Transcriptional regulator, LysR family (ZMO1733) in Zymomonas mobilis

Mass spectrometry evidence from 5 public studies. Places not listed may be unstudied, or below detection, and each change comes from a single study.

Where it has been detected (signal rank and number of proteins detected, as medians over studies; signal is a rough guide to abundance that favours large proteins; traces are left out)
- cultured cells: #200 of 1500 (5 studies, 150 to 330)

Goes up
- 25% hydrolysate vs minimal medium, in Zymomonas mobilis ZM4 cultures grown anaerobically: 1.8× (n=3)
- 50% hydrolysate vs minimal medium, in Zymomonas mobilis ZM4 cultures grown anaerobically: 1.6× (n=3)
- 100% hydrolysate vs minimal medium, in Zymomonas mobilis ZM4 cultures grown anaerobically: 1.7× (n=3)

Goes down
- cellobiose-adapted growth vs glucose growth, in cell pellets of Zymomonas mobilis ZM4 expressing Caulobacter crescentus glycosyl hydrolase GH3: 1.6× (n=3)
- minimal vs rich medium, anaerobic, stationary phase, in Zymomonas mobilis ZM4 cells grown in minimal medium with glucose vs Zymomonas mobilis ZM4 cells grown in rich medium with glucose: 1.6× (n=3)